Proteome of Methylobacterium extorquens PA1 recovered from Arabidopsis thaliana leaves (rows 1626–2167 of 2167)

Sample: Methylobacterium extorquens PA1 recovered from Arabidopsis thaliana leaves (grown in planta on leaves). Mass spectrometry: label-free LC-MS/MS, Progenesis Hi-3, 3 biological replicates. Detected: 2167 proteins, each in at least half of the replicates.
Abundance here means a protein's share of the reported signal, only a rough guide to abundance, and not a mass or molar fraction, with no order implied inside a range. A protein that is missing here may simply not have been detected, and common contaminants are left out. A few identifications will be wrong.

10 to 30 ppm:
• ASPG1 (Protein ASPARTIC PROTEASE IN GUARD CELL 1)
• At1g07660 (Histone H4)
• At1g53240 (Malate dehydrogenase 1, mitochondrial)
• At1g54290/At4g27130 (Protein translation factor SUI1 homolog 2)
• At2g28790 (Pathogenesis-related thaumatin superfamily protein)
• AT3G63160.1 (FUNCTIONS IN: molecular_function unknown)
• At5g08670/At5g08680/At5g08690 (ATP synthase subunit beta-1, mitochondrial)
• BGAL1 (Beta-galactosidase 1)
• CYP20-1 (Peptidyl-prolyl cis-trans isomerase CYP20-1)
• ELF5A-2 (Eukaryotic translation initiation factor 5A-2)
• FBA2 (Fructose-bisphosphate aldolase 2, chloroplastic)
• GAPB (Glyceraldehyde-3-phosphate dehydrogenase GAPB, chloroplastic)
• HCF244 (Protein HIGH CHLOROPHYLL FLUORESCENCE PHENOTYPE 244, chloroplastic)
• HMGB3 (High mobility group B protein 3)
• LEC (Lectin-like protein LEC)
• LFNR2 (Ferredoxin--NADP reductase, leaf isozyme 2, chloroplastic)
• MEE23 (Monolignol oxidoreductase AtBBE-like 15)
• PAP4 (Probable plastid-lipid-associated protein 4, chloroplastic)
• PLA2-ALPHA (Phospholipase A2-alpha)
• PORB (Protochlorophyllide reductase B, chloroplastic)
• PTAC16 (Protein PLASTID TRANSCRIPTIONALLY ACTIVE 16, chloroplastic)
• RPL12A/RPL12B/RPL12C (Large ribosomal subunit protein uL11z)
• RPSaA (Small ribosomal subunit protein uS2z)
• SHM1 (Serine hydroxymethyltransferase 1, mitochondrial)
• SS4 (Probable starch synthase 4, chloroplastic/amyloplastic)
• TGG2 (Myrosinase 2)
• TKL-1/TKL-2 (Transketolase-1, chloroplastic)
• WP_003597522.1 (biotin synthase)
• WP_003597644.1 (hypothetical protein)
• WP_003598018.1 (hypothetical protein)
• WP_003598024.1 (chromosomal replication initiator protein DnaA)
• WP_003598599.1 (hypothetical protein)
• WP_003599096.1 (membrane protein)
• WP_003599595.1 (flagellar export protein FliJ)
• WP_003600038.1 (cytidylate kinase)
• WP_003600415.1 (cytochrome-c peroxidase)
• WP_003600715.1 (portal protein)
• WP_003600922.1 (ATP-dependent Clp protease adaptor ClpS)
• WP_003601373.1 (50S ribosomal protein L32)
• WP_003601459.1 (hypothetical protein)
• WP_003601462.1 (chromosome partitioning protein ParA)
• WP_003601966.1 (hypothetical protein)
• WP_003602221.1 (precorrin-2 C(20)-methyltransferase)
• WP_003602684.1 (flagellar motor protein MotA)
• WP_003602860.1 (magnesium transporter)
• WP_003602878.1 (GTP pyrophosphokinase)
• WP_003602882.1 (GCN5 family N-acetyltransferase)
• WP_003602930.1 (hypothetical protein)
• WP_003603598.1 (hypothetical protein)
• WP_003603768.1 (phosphate starvation protein PhoH)
• WP_003604007.1 (transcriptional repressor)
• WP_003604165.1 (serine acetyltransferase)
• WP_003604393.1 (hypothetical protein)
• WP_003604426.1 (methionine biosynthesis protein MetW)
• WP_003604674.1 (pantetheine-phosphate adenylyltransferase)
• WP_003605051.1 (formate dehydrogenase)
• WP_003605918.1 (NAD-dependent dehydratase)
• WP_003606313.1 (YihA family ribosome biogenesis GTP-binding protein)
• WP_004446452.1 (hypothetical protein)
• WP_004447459.1 (heme biosynthesis protein HemY)
• WP_012251886.1 (cysteine hydrolase)
• WP_012252009.1 (glycosyl transferase family 1)
• WP_012252023.1 (excinuclease ABC subunit A)
• WP_012252028.1 (D-2-hydroxyacid dehydrogenase)
• WP_012252047.1 (potassium-transporting ATPase subunit B)
• WP_012252057.1 (NAD-dependent dehydratase)
• WP_012252086.1 (DEAD/DEAH box helicase)
• WP_012252093.1
• WP_012252126.1 (hypothetical protein)
• WP_012252136.1 (nitrate/sulfonate/bicarbonate ABC transporter ATP-binding protein)
• WP_012252167.1 (membrane protein)
• WP_012252194.1 (heat-inducible transcriptional repressor HrcA)
• WP_012252266.1 (universal stress protein UspA)
• WP_012252276.1 (beta-xylosidase)
• WP_012252282.1 (hypothetical protein)
• WP_012252286.1 (CDP-paratose 2-epimerase)
• WP_012252316.1 (hypothetical protein)
• WP_012252347.1 (cupin)
• WP_012252478.1 (molecular chaperone GroES)
• WP_012252540.1 (RNA-binding protein)
• WP_012252555.1 (glycosyl transferase)
• WP_012252557.1 (hypothetical protein)
• WP_012252570.1 (SAM-dependent methyltransferase)
• WP_012252608.1 (hypothetical protein)
• WP_012252612.1 (hypothetical protein)
• WP_012252614.1 (L-asparaginase)
• WP_012252673.1 (LysR family transcriptional regulator)
• WP_012252675.1 (phosphoribulokinase)
• WP_012252698.1
• WP_012252715.1 (hypothetical protein)
• WP_012252729.1 (precorrin-4 C(11)-methyltransferase)
• WP_012252743.1 (molybdopterin-binding protein)
• WP_012252746.1 (formyl transferase)
• WP_012252749.1 (multidrug ABC transporter substrate-binding protein)
• WP_012252759.1 (hypothetical protein)
• WP_012252784.1 (SAM-dependent methyltransferase)
• WP_012252878.1 (glycosyl transferase)
• WP_012252889.1 (flagellar protein) from Methylobacterium extorquens
• WP_012252928.1 (aspartate aminotransferase family protein)
• WP_012252977.1 (hypothetical protein)
• WP_012252980.1 (peptidase M48)
• WP_012252988.1 (nitrogen fixation regulation protein fixK)
• WP_012252997.1 (hypothetical protein)
• WP_012252999.1 (hypothetical protein)
• WP_012253031.1 (c-type cytochrome biogenesis protein CcmF)
• WP_012253034.1
• WP_012253055.1 (phage capsid protein)
• WP_012253077.1 (membrane protein)
• WP_012253078.1 (LytTR family transcriptional regulator)
• WP_012253088.1 (bifunctional metallophosphatase/5'-nucleotidase)
• WP_012253091.1 (chromate transporter)
• WP_012253107.1 (septum formation inhibitor Maf)
• WP_012253115.1 (acylglycerophosphoethanolamine acyltransferase)
• WP_012253117.1 (DSBA oxidoreductase)
• WP_012253145.1 (TIGR02302 family protein)
• WP_012253153.1 (glycogen debranching enzyme)
• WP_012253190.1 (cyclohexadienyl dehydrogenase)
• WP_012253195.1 (esterase)
• WP_012253197.1 (methylenetetrahydrofolate reductase)
• WP_012253216.1 (glycosyl transferase)
• WP_012253252.1 (hybrid sensor histidine kinase/response regulator)
• WP_012253338.1 (peptide-methionine (S)-S-oxide reductase)
• WP_012253348.1 (MBL fold metallo-hydrolase)
• WP_012253386.1 (beta-ribofuranosylaminobenzene 5'-phosphate synthase)
• WP_012253402.1 (2-phenylethanol ABC transporter ATP-binding protein)
• WP_012253404.1 (TonB-dependent receptor)
• WP_012253440.1 (signal transduction histidine kinase)
• WP_012253455.1 (ArsR family transcriptional regulator)
• WP_012253479.1 (microcin C ABC transporter ATP-binding protein YejF)
• WP_012253484.1 (1-deoxy-D-xylulose-5-phosphate synthase) from Methylobacterium extorquens
• WP_012253486.1 (squalene synthase HpnC)
• WP_012253493.1 (glycosyl transferase)
• WP_012253495.1 (ethanolamine ammonia lyase large subunit)
• WP_012253497.1 (hypothetical protein)
• WP_012253539.1 (hypothetical protein)
• WP_012253573.1 (hypothetical protein)
• WP_012253625.1 (creatininase)
• WP_012253642.1 (hydrolase)
• WP_012253647.1 (MarR family transcriptional regulator)
• WP_012253671.1 (peptidase)
• WP_012253691.1 (pantoate--beta-alanine ligase)
• WP_012253709.1 (phosphoribosyl-AMP cyclohydrolase)
• WP_012253724.1 (hypothetical protein)
• WP_012253790.1 (ABC transporter) from Methylobacterium extorquens
• WP_012253795.1 (metallophosphoesterase)
• WP_012253797.1 (hypothetical protein)
• WP_012253808.1 (ribonuclease R)
• WP_012253814.1 (glutathione S-transferase)
• WP_012253878.1 (NADPH:quinone reductase)
• WP_012253887.1 (SAM-dependent methyltransferase)
• WP_012253889.1 (hypothetical protein)
• WP_012253893.1 (membrane protein)
• WP_012253916.1 (organic solvent tolerance protein OstA)
• WP_012253917.1 (ABC transporter ATP-binding protein)
• WP_012253961.1 (type I pantothenate kinase)
• WP_012254001.1 (thiol:disulfide interchange protein)
• WP_012254022.1 (quinolinate synthetase)
• WP_012254027.1 (hypothetical protein)
• WP_012254050.1 (dihydroxy-acid dehydratase)
• WP_012254057.1 (oxidoreductase)
• WP_012254103.1 (chlorophyllide reductase iron protein subunit X)
• WP_012254188.1 (hybrid sensor histidine kinase/response regulator)
• WP_012254192.1 (molybdopterin-binding protein)
• WP_012254193.1 (molybdopterin biosynthesis protein)
• WP_012254194.1 (molybdopterin-guanine dinucleotide biosynthesis protein B)
• WP_012254218.1 (molybdopterin synthase sulfur carrier subunit)
• WP_012254237.1 (MBL fold metallo-hydrolase)
• WP_012254279.1 (cell division protein FtsZ)
• WP_012254284.1 (DNA repair protein RecN)
• WP_012254384.1 (tRNA guanosine(34) transglycosylase Tgt)
• WP_012254416.1 (hypothetical protein)
• WP_012254424.1 (hypothetical protein)
• WP_012254456.1 (short-chain dehydrogenase)
• WP_012254496.1 (ergothioneine biosynthesis protein EgtB)
• WP_012254504.1 (ABC transporter substrate-binding protein)
• WP_012254524.1 (phosphoesterase)
• WP_012254547.1 (amidohydrolase)
• WP_012254569.1 (signal transduction histidine kinase)
• WP_012254574.1 (tRNA (guanosine(46)-N7)-methyltransferase TrmB)
• WP_012254577.1 (hypothetical protein)
• WP_012254592.1 (MexE family multidrug efflux RND transporter periplasmic adaptor subunit)
• WP_012254594.1 (hypothetical protein)
• WP_012254676.1 (AMP-dependent synthetase)
• WP_012254689.1 (phytoene desaturase)
• WP_012254696.1 (amidinotransferase)
• WP_012254705.1 (hypothetical protein)
• WP_012254709.1 (lauroyl acyltransferase)
• WP_012254841.1 (signal transduction histidine kinase)
• WP_012254849.1 (hypothetical protein)
• WP_012254852.1 (glutathione S-transferase)
• WP_012254874.1 (1-aminocyclopropane-1-carboxylate deaminase)
• WP_012254886.1 (alkane 1-monooxygenase)
• WP_012254941.1 (glycine/betaine ABC transporter substrate-binding protein)
• WP_012255004.1 (LuxR family transcriptional regulator)
• WP_012255063.1 (oxidoreductase)
• WP_012255067.1 (exodeoxyribonuclease VII large subunit)
• WP_012255092.1 (class IV aminotransferase)
• WP_012255093.1 (glutamine amidotransferase)
• WP_012255097.1 (nucleoside triphosphate pyrophosphohydrolase)
• WP_012255107.1 (hypothetical protein)
• WP_012255123.1 (peptide deformylase)
• WP_012255161.1 (cytochrome P450)
• WP_012255171.1 (porin)
• WP_012255182.1 (exodeoxyribonuclease III) from Methylobacterium extorquens
• WP_012255185.1 (membrane protein)
• WP_012255194.1 (carboxylate-amine ligase)
• WP_012255200.1 (hybrid sensor histidine kinase/response regulator)
• WP_012255201.1 (glutathione S-transferase)
• WP_012255204.1 (excinuclease ABC subunit B)
• WP_012255217.1 (glycerophosphoryl diester phosphodiesterase)
• WP_012255250.1 (hybrid sensor histidine kinase/response regulator)
• WP_012255264.1 (TonB-dependent receptor)
• WP_012255278.1 (hypothetical protein)
• WP_012255280.1 (VWA domain-containing protein)
• WP_012255281.1 (hypothetical protein)
• WP_012255282.1 (VWA domain-containing protein)
• WP_012255284.1 (hypothetical protein)
• WP_012255288.1 (hypothetical protein)
• WP_012255303.1 (dolichol-phosphate mannosyltransferase)
• WP_012255312.1 (phosphoribosyl 1,2-cyclic phosphodiesterase)
• WP_012255317.1 (dTMP kinase)
• WP_012255358.1 (maltose O-acetyltransferase)
• WP_012255371.1 (signal transduction histidine kinase)
• WP_012255381.1 (peroxiredoxin)
• WP_012255387.1 (MFS transporter)
• WP_012255393.1 (hypothetical protein)
• WP_012255406.1 (NUDIX hydrolase)
• WP_012255407.1 (hypothetical protein)
• WP_012255417.1 (hemolysin)
• WP_012255422.1 (hypothetical protein)
• WP_012255430.1 (N-acetylglucosamine-6-phosphate deacetylase)
• WP_012255441.1 (ACR family transporter)
• WP_012255442.1 (RND transporter)
• WP_012255463.1 (thioredoxin-disulfide reductase)
• WP_012255472.1 (hypothetical protein)
• WP_012255503.1 (LysR family transcriptional regulator)
• WP_012255521.1 (two-component sensor histidine kinase)
• WP_012255524.1 (enoyl-CoA hydratase)
• WP_012255532.1 (NADH pyrophosphatase)
• WP_012255577.1 (two-component system response regulator)
• WP_012255616.1 (short-chain dehydrogenase)
• WP_012255641.1 (patatin)
• WP_012255643.1 (hypothetical protein)
• WP_012255644.1 (NADH-quinone oxidoreductase subunit F)
• WP_012255691.1 (hypothetical protein)
• WP_012255702.1 (hypothetical protein)
• WP_012255707.1 (carboxylate-amine ligase)
• WP_012255710.1 (DNA polymerase III subunit chi)
• WP_012255727.1 (molybdopterin molybdenumtransferase MoeA)
• WP_012255729.1 (hypothetical protein)
• WP_012255730.1 (lipid-A-disaccharide synthase)
• WP_012255737.1 (hypothetical protein)
• WP_012255753.1 (hypothetical protein)
• WP_012255762.1 (hypothetical protein)
• WP_012255781.1 (2-nitropropane dioxygenase)
• WP_012255788.1 (cysteine--tRNA ligase)
• WP_012255810.1 (GCN5 family N-acetyltransferase)
• WP_012255815.1 (adenylate cyclase)
• WP_012255847.1 (light-independent protochlorophyllide reductase subunit B)
• WP_012255896.1 (hypothetical protein)
• WP_012255898.1 (two-component system sensor histidine kinase/response regulator)
• WP_012605725.1 (multidrug ABC transporter ATP-binding protein)
• WP_012752876.1 (sugar transporter) from Methylobacterium extorquens
• WP_015824538.1 (MBL fold metallo-hydrolase)
• WP_015951328.1 (cyclic nucleotide-binding protein)
• WP_015951703.1 (crossover junction endodeoxyribonuclease RuvA)
• WP_015952069.1 (diguanylate cyclase)
• WP_042508598.1 (hypothetical protein)
• WP_042508644.1 (oxidoreductase)
• WP_042508661.1 (bifunctional riboflavin kinase/FMN adenylyltransferase)
• WP_042508666.1 (hypothetical protein)
• WP_042508682.1 (MFS transporter)
• WP_042508720.1 (pseudouridine synthase)
• WP_042508763.1 (c-type cytochrome biogenesis protein CcmI)
• WP_042508782.1 (succinyl-diaminopimelate desuccinylase)
• WP_042508797.1 (H4MPT-linked C1 transfer pathway protein)
• WP_042508811.1 (hypothetical protein)
• WP_042508812.1 (glycosyl transferase family 1)
• WP_042508816.1 (capsular biosynthesis protein)
• WP_042508835.1 (hypothetical protein)
• WP_042508861.1 (hypothetical protein)
• WP_042508888.1 (anhydro-N-acetylmuramic acid kinase)
• WP_042508899.1 (FAD-binding monooxygenase)
• WP_042508915.1 (peptidase M48)
• WP_042508966.1 (hypothetical protein)
• WP_042509133.1 (ribonuclease HI)
• WP_042509138.1 (nucleoside-diphosphate sugar epimerase)
• WP_042509148.1 (septation inhibitor protein)
• WP_042509151.1 (hypothetical protein)
• WP_042509179.1 (histidine kinase)
• WP_042509181.1 (2-hydroxyhepta-2,4-diene-1,7-dioate isomerase)
• WP_042509182.1 (hypothetical protein)
• WP_042509202.1 (homoserine kinase)
• WP_042509255.1 (amino acid ABC transporter ATP-binding protein)
• WP_042509278.1 (cyclic nucleotide-binding protein)
• ZZ_FGCZCont0251 (K2C5_HUMAN KERATIN, TYPE II CYTOSKELETAL 5 (CYTOK)

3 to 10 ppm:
• At3g54400 (Eukaryotic aspartyl protease family protein)
• AT4G20760.1 (NAD(P)-binding Rossmann-fold superfamily protein)
• AT5G05720.1 (RNA-binding (RRM/RBD/RNP motifs) family protein)
• AT5G35680 (Nucleic acid-binding, OB-fold-like protein)
• BCA2 (Beta carbonic anhydrase 2, chloroplastic)
• CEQORH (Chloroplast envelope quinone oxidoreductase homolog)
• ERD14/COR47 (Dehydrin ERD14)
• FBA1 (Fructose-bisphosphate aldolase 1, chloroplastic)
• HSP70-5/HSP70-18/HSP70-1 (Heat shock 70 kDa protein 5)
• MDH1 (Malate dehydrogenase 1, cytoplasmic)
• PDF1B (Peptide deformylase 1B, chloroplastic/mitochondrial)
• WP_003597176.1 (hypothetical protein)
• WP_003597299.1 (hypothetical protein)
• WP_003597531.1 (radical SAM protein)
• WP_003598038.1 (protein-tyrosine-phosphatase)
• WP_003598133.1 (peptidyl-tRNA hydrolase)
• WP_003599448.1 (hypothetical protein)
• WP_003599460.1 (hypothetical protein)
• WP_003599593.1 (DNA-binding response regulator)
• WP_003599888.1 (TetR family transcriptional regulator)
• WP_003601301.1 (phytoene synthase)
• WP_003601878.1 (heat-shock protein IbpA)
• WP_003601887.1 (3-hydroxyacyl-ACP dehydratase)
• WP_003602621.1 (sulfonate ABC transporter ATP-binding protein)
• WP_003602639.1 (formyl-CoA transferase)
• WP_003603795.1 (chromosome partitioning protein)
• WP_003603801.1 (magnesium transporter CorA)
• WP_003604034.1 (squalene-hopene cyclase)
• WP_003605995.1 (twin arginine-targeting protein translocase TatB)
• WP_003607310.1 (DNA-binding response regulator)
• WP_012251938.1 (blue-light sensor BLUF)
• WP_012252000.1 (hypothetical protein)
• WP_012252084.1 (type II restriction endonuclease)
• WP_012252085.1 (helicase)
• WP_012252096.1 (TetR family transcriptional regulator)
• WP_012252112.1 (chromosome segregation protein SMC)
• WP_012252277.1 (methyltransferase, TIGR04290 family)
• WP_012252281.1 (glycosyl transferase)
• WP_012252370.1 (hypothetical protein)
• WP_012252399.1 (membrane protein)
• WP_012252404.1 (chorismate mutase)
• WP_012252420.1 (TonB-dependent receptor)
• WP_012252538.1 (helicase)
• WP_012252556.1 (hypothetical protein)
• WP_012252569.1 (CDP-glucose 4,6-dehydratase)
• WP_012252593.1 (signal transduction histidine kinase)
• WP_012252606.1 (ABC transporter permease)
• WP_012252641.1 (AFG1 family ATPase)
• WP_012252730.1 (cobyrinic acid a,c-diamide synthase)
• WP_012252752.1 (NADH-quinone oxidoreductase subunit M)
• WP_012252845.1 (cobalt ABC transporter substrate-binding protein)
• WP_012252895.1 (type I methionyl aminopeptidase)
• WP_012252903.1 (septation inhibitor protein)
• WP_012252917.1 (carbon monoxide dehydrogenase)
• WP_012252955.1 (phosphoglyceromutase)
• WP_012252991.1 (cytochrome bd oxidase subunit I)
• WP_012253059.1 (precorrin-3B C(17)-methyltransferase)
• WP_012253070.1 (cob(I)yrinic acid a,c-diamide adenosyltransferase)
• WP_012253123.1 (VWA domain-containing protein)
• WP_012253140.1 (chemotaxis response regulator protein-glutamate methylesterase)
• WP_012253174.1 (transcriptional regulator)
• WP_012253194.1 (potassium transporter Kup)
• WP_012253220.1 (thiamine biosynthesis protein ThiF)
• WP_012253223.1 (methionyl-tRNA formyltransferase)
• WP_012253354.1 (TIGR01620 family protein)
• WP_012253372.1 (2-amino-4-hydroxy-6-hydroxymethyldihydropteridine diphosphokinase)
• WP_012253381.1 (two-component sensor histidine kinase)
• WP_012253390.1 (nickel transporter)
• WP_012253395.1 (dihydropteroate synthase)
• WP_012253717.1 (ribonuclease III)
• WP_012253729.1 (peptidase M23)
• WP_012253735.1 (phosphoglycolate phosphatase, bacterial)
• WP_012253775.1 (hypothetical protein)
• WP_012253894.1 (hypothetical protein)
• WP_012253901.1 (type II and III secretion system protein)
• WP_012253943.1 (protein-tyrosine-phosphatase)
• WP_012253967.1 (PAS domain-containing sensor histidine kinase)
• WP_012254021.1 (chemotaxis sensory transducer)
• WP_012254028.1 (cyclic pyranopterin phosphate synthase MoaA)
• WP_012254037.1 (diacylglycerol kinase)
• WP_012254038.1 (thymidylate synthase)
• WP_012254067.1 (amidohydrolase)
• WP_012254095.1 (RNA pseudouridine synthase)
• WP_012254110.1 (hypothetical protein)
• WP_012254117.1 (peptidoglycan-binding protein)
• WP_012254165.1 ((2Fe-2S)-binding protein)
• WP_012254166.1 (FAD-binding molybdopterin dehydrogenase)
• WP_012254180.1 (RND transporter MFP subunit)
• WP_012254328.1 (EF-P lysine aminoacylase GenX)
• WP_012254403.1 (hypothetical protein)
• WP_012254531.1 (cytochrome c oxidase assembly protein)
• WP_012254536.1 (alpha-ketoglutarate decarboxylase)
• WP_012254563.1 (carbamoyltransferase)
• WP_012254613.1 (hypothetical protein)
• WP_012254671.1 (hypothetical protein)
• WP_012254675.1 (diaminopimelate decarboxylase)
• WP_012254759.1 (LysR family transcriptional regulator)
• WP_012254857.1 (16S rRNA (adenine(1518)-N(6)/adenine(1519)-N(6))-dimethyltransferase)
• WP_012254866.1 (organic solvent tolerance protein)
• WP_012254916.1 (glycosyl transferase family protein)
• WP_012254968.1 (hypothetical protein)
• WP_012255034.1 (NAD(FAD)-dependent dehydrogenase)
• WP_012255052.1 (MFS transporter)
• WP_012255114.1 (DNA repair protein RadA)
• WP_012255115.1 (alanine racemase)
• WP_012255162.1 (pyridine nucleotide-disulfide oxidoreductase)
• WP_012255246.1 (TetR family transcriptional regulator)
• WP_012255248.1 (translation factor Sua5)
• WP_012255392.1 (DNA mismatch repair protein MutS)
• WP_012255456.1 (TetR family transcriptional regulator)
• WP_012255506.1 (N-acetyltransferase GCN5)
• WP_012255558.1 (molybdate ABC transporter substrate-binding protein)
• WP_012255576.1 (nitrate transporter)
• WP_012255579.1 (glucoamylase)
• WP_012255588.1 (hypothetical protein)
• WP_012255671.1 (YgiQ family radical SAM protein)
• WP_012255687.1 (NADP-dependent aryl-alcohol dehydrogenase)
• WP_012255786.1 (TIGR00730 family Rossman fold protein)
• WP_012255791.1 (hypothetical protein)
• WP_012255803.1 (Tol-Pal system subunit TolQ)
• WP_012255850.1 (cobalamin-binding protein)
• WP_012255874.1 (hypothetical protein)
• WP_012255894.1 (asparagine synthetase B)
• WP_012255900.1 (signal transduction histidine kinase)
• WP_012605836.1 (hypothetical protein)
• WP_015824323.1 (hybrid sensor histidine kinase/response regulator)
• WP_042508709.1 (lactate dehydrogenase)
• WP_042508710.1 (penicillin-binding protein)
• WP_042508777.1 (tRNA-binding protein)
• WP_042508813.1 (TonB-dependent receptor)
• WP_042508814.1 (histidine kinase) from Methylobacterium extorquens
• WP_042508818.1 (GCN5 family acetyltransferase)
• WP_042508837.1 (hypothetical protein)
• WP_042508852.1 (dehydratase)
• WP_042508883.1 (metallophosphatase)
• WP_042508903.1 (protein kinase)
• WP_042508904.1 (DNA topoisomerase IV subunit B)
• WP_042508912.1 (hypothetical protein)
• WP_042508926.1 (phosphorylase)
• WP_042508929.1 (PAS domain-containing sensor histidine kinase)
• WP_042509000.1 (histidine kinase)
• WP_042509009.1 (hypothetical protein)
• WP_042509030.1 (hypothetical protein)
• WP_042509098.1 (4Fe-4S ferredoxin)
• WP_042509147.1 (glycosyl transferase)
• WP_042509184.1 (hypothetical protein)
• WP_042509238.1 (glucan biosynthesis glucosyltransferase H)

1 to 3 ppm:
• At1g04040 (HAD superfamily, subfamily IIIB acid phosphatase) from Arabidopsis thaliana
• WP_003597189.1 (hypothetical protein)
• WP_003599084.1 (hypothetical protein)
• WP_003601862.1 (hypothetical protein)
• WP_003602368.1 (hypothetical protein)
• WP_003602557.1 (DUF463 domain-containing protein)
• WP_003602809.1 (biopolymer transporter ExbD)
• WP_003602874.1 (SsrA-binding protein)
• WP_003605985.1 (capsule polysaccharide transporter)
• WP_004446275.1 (replicative DNA helicase)
• WP_012251830.1 (chromosomal replication initiation protein DnaA)
• WP_012251864.1 (phosphoketolase)
• WP_012252087.1
• WP_012252149.1 (glycosyl transferase)
• WP_012252274.1 (hypothetical protein)
• WP_012252285.1 (B12-binding domain-containing radical SAM protein)
• WP_012252422.1 (ATP-binding protein)
• WP_012252515.1 (hypothetical protein)
• WP_012252543.1 (capsule polysaccharide transporter)
• WP_012252571.1 (dTDP-4-dehydrorhamnose 3,5-epimerase)
• WP_012252634.1 (hypothetical protein)
• WP_012252648.1 (molecular chaperone DjlA)
• WP_012252714.1 (peptidase M23)
• WP_012252848.1 (oleate hydratase)
• WP_012252989.1 (ABC transporter)
• WP_012253139.1 (two-component system response regulator)
• WP_012253389.1 (triphosphoribosyl-dephospho-CoA synthase)
• WP_012253393.1 (hypothetical protein)
• WP_012253596.1 (acyl-CoA thioesterase II)
• WP_012253602.1 (oxidoreductase)
• WP_012253810.1 (NUDIX hydrolase)
• WP_012253971.1 (heparinase)
• WP_012254137.1 (spermidine synthase)
• WP_012254151.1 (L-sorbosone dehydrogenase)
• WP_012254172.1 (PAS domain-containing sensor histidine kinase)
• WP_012254344.1 (8-oxoguanine deaminase)
• WP_012254497.1 (dimethylhistidine N-methyltransferase)
• WP_012254591.1 (multidrug efflux RND transporter permease subunit)
• WP_012254640.1 (precorrin-6A synthase (deacetylating))
• WP_012254666.1 (hypothetical protein)
• WP_012254669.1 (3-ketoacyl-ACP reductase)
• WP_012254812.1 (endonuclease)
• WP_012254826.1 (hypothetical protein)
• WP_012254928.1 (DNA-binding protein)
• WP_012255277.1 (hypothetical protein)
• WP_012255348.1 (peptidase M23)
• WP_012255414.1 (protein-tyrosine-phosphatase)
• WP_012255448.1 (lactate dehydrogenase)
• WP_012255452.1 (hypothetical protein)
• WP_012255518.1 (hypothetical protein)
• WP_012255562.1 (phosphotyrosine protein phosphatase)
• WP_012255626.1 (alpha/beta hydrolase)
• WP_012255662.1 (thiamine pyrophosphate protein)
• WP_012255778.1 (hypothetical protein)
• WP_042508664.1 (hypothetical protein)
• WP_042508829.1 (glycosyl transferase family 1)
• WP_042508967.1 (hypothetical protein)
• WP_042508994.1 (cell division protein FtsK) from Methylobacterium extorquens
• WP_042509016.1 (thiol:disulfide interchange protein)
• WP_042509115.1 (inositol-3-phosphate synthase)

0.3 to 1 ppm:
• WP_003604427.1 (homoserine O-acetyltransferase)
• WP_003604447.1 (hypothetical protein)
• WP_003605674.1 (KpsF/GutQ family protein)
• WP_012251908.1 (hypothetical protein)
• WP_012252095.1 (hypothetical protein)
• WP_012252191.1 (RND transporter MFP subunit)
• WP_012252429.1 (flagellar hook protein FlgE)
• WP_012252542.1 (ABC transporter ATP-binding protein)
• WP_012253003.1 (hypothetical protein)
• WP_012253125.1 (hypothetical protein)
• WP_012253202.1 (hypothetical protein)
• WP_012253470.1 (glutathione S-transferase)
• WP_012253511.1 (DNA topoisomerase I)
• WP_012253598.1 (cell division protein FtsK)
• WP_012253779.1 (molybdenum cofactor sulfurase)
• WP_012253903.1 (pilus assembly protein CpaE)
• WP_012253930.1 (aminotransferase)
• WP_012254682.1 (exopolyphosphatase)
• WP_012254718.1 (hypothetical protein)
• WP_012255332.1 (lipoate-protein ligase B)
• WP_012255333.1 (glycosyl transferase)
• WP_012255388.1 (hypothetical protein)
• WP_012255427.1 (pilus assembly protein PilZ)
• WP_012255802.1 (protein TolA)
• WP_041928919.1 (hypothetical protein)
• WP_042508741.1 (histidine kinase)
• WP_042509053.1
• WP_042509183.1 (glycosyl transferase)
• WP_042509275.1 (metal ABC transporter permease)

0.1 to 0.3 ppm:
• WP_003603892.1 (beta-hydroxyacyl-ACP dehydratase)
• WP_003605979.1 (flagellar motor switch protein FliN)
• WP_003606607.1 (ATP-binding protein)
• WP_012252283.1 (hypothetical protein)
• WP_012253333.1 (aminoglycoside phosphotransferase)
• WP_012255293.1 (ATP-dependent DNA helicase RecG)
• WP_012255813.1 (peptidase)
• WP_042508914.1 (hydrolase)

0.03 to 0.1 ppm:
• WP_012253138.1
• WP_042508799.1 (UDP-phosphate glucose phosphotransferase)